**Schizosaccharomyces pombe Glyceraldehyde-3-phosphate dehydrogenase 2 (gpd3)**

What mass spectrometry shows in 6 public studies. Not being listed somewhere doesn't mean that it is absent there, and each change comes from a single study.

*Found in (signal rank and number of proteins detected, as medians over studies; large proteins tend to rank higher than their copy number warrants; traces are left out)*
* cultured cells	#280 of 2400 (3 studies, 4 to 550)

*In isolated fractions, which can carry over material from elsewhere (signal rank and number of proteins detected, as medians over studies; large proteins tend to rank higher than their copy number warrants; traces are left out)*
* cultured cells, culture medium	#550 of 2800 (1 study)

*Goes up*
* fission yeast p41-nmt1:slp1 cells grown in EMM | thiamine (3 h, slp1 repression) vs no thiamine (3 h) | 2.1x (n=4)
* fission yeast p41-nmt1:slp1 cells grown in EMM | thiamine (4 h, slp1 repression) vs 0 h | 2.9x (n=4)
* fission yeast p41-nmt1:slp1 cells grown in EMM | thiamine (5 h, slp1 repression) vs 0 h | 3.6x (n=4)
* fission yeast p41-nmt1:slp1 cells grown in EMM | thiamine (6 h, slp1 repression) vs 0 h | 3.7x (n=4)
* Schizosaccharomyces pombe whole-cell lysates | phosphate-free medium for 4 h vs before starvation | 1.6x
* Schizosaccharomyces pombe whole-cell lysates | phosphate-free medium for 8 h vs before starvation | 5.8x
* Schizosaccharomyces pombe whole-cell lysates | phosphate-free medium for 12 h vs before starvation | 8.2x
* Schizosaccharomyces pombe whole-cell lysates | phosphate-free medium for 24 h vs before starvation | 13x
* culture medium of Schizosaccharomyces pombe cells grown in defined synthetic medium for 12 h | phosphate starvation for 12 h vs phosphate-replete medium | 11x (n=3)

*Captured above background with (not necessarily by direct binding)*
* anti-GFP pull-downs from Schizosaccharomyces pombe cells | Epe1-GFP pull-down vs untagged control | 8x (n=3)